**CCC1, Cation-chloride cotransporter 1 in Arabidopsis thaliana [Q2UVJ5]**

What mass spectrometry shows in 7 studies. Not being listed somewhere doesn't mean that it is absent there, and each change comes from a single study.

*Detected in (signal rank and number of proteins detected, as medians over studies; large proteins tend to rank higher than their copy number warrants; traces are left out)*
root; no. 4200 of 7600 (3 studies, 1500 to 5000)

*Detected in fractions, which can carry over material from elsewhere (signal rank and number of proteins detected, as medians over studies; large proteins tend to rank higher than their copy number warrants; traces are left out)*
cultured cells, clathrin-coated vesicles; no. 350 of 3400 (1 study)
seed, monosomes; no. 1600 of 6300 (1 study)

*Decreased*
Arabidopsis thaliana plants | nitrogen starvation vs control with nitrogen, in atg5 knockout | 2.4-fold (n=4)
Arabidopsis thaliana plants | nitrogen starvation vs control with nitrogen, in atg7 knockout | 2.1-fold (n=4)

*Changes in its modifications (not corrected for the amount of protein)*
S111 phosphorylation (Q2UVJ5): leaves of Arabidopsis thaliana plants grown on agar medium under short days, harvested at the end of the night | pck2 knockdown vs wild type | quantified only in pck2 knockdown (n=3)